**paqr-1 Progestin and adipoQ receptor-like protein 1 in Caenorhabditis elegans**

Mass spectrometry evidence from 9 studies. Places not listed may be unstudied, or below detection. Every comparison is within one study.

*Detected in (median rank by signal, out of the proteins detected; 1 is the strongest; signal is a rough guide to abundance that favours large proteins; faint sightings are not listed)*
young adult [#1000 of 5400 (1 study)]
intestine [#790 of 1800 (1 study)]
L4 larva [#2800 of 6000 (1 study)]
whole animal [#2800 of 5000 (3 studies, 240 to 4100)]
whole body [#3400 of 5300 (3 studies, 2400 to 3700)]

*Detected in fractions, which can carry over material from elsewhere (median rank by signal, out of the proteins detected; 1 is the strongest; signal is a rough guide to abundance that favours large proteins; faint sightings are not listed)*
L4 larva, mitochondria [#1600 of 5900 (1 study)]

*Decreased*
UV-B (60 mJ/cm2, 6 h) vs mock treatment — whole L1 larvae of Caenorhabditis elegans (wild type N2) — 2.2× (n=5)
UV-B (60 mJ/cm2, 6 h) vs mock treatment — whole L1 larvae of Caenorhabditis elegans lin-52(n771) mutants — 1.9× (n=5)

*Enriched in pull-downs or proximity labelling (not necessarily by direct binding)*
UFD-3 TurboID pull-down vs no TurboID control — streptavidin pull-downs from Caenorhabditis elegans worms — 3.4× (n=3)

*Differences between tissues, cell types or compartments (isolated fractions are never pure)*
gonad vs intestine, single-worm tissue — Caenorhabditis elegans — 6.5× lower (n=6)
gonad vs intestine, tissue pooled from five worms — Caenorhabditis elegans — 11× lower (n=4)
gonad vs intestine — Caenorhabditis elegans — 27× lower (n=3)